CELE_Y48A6C.4 – Pre-rRNA-processing protein Ipi1 N-terminal domain-containing protein, Caenorhabditis elegans

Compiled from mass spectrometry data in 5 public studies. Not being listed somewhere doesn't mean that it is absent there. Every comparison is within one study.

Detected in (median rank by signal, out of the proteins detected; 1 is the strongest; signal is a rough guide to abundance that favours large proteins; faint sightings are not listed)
• whole animal  rank 3100 of 5500 (2 studies, 2800 to 3500)
• young adult  rank 3400 of 5400 (1 study)

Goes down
• UV-B (60 mJ/cm2, 6 h) vs mock treatment, in whole L1 larvae of Caenorhabditis elegans (wild type N2): 1.6× (n=5)
• UV-B (60 mJ/cm2, 6 h) vs mock treatment, in whole L1 larvae of Caenorhabditis elegans lin-52(n771) mutants: 1.6× (n=5)

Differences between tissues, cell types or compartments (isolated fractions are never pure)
• gonad vs intestine, tissue pooled from five worms, in Caenorhabditis elegans: quantified only in gonad, 5 worms (n=4)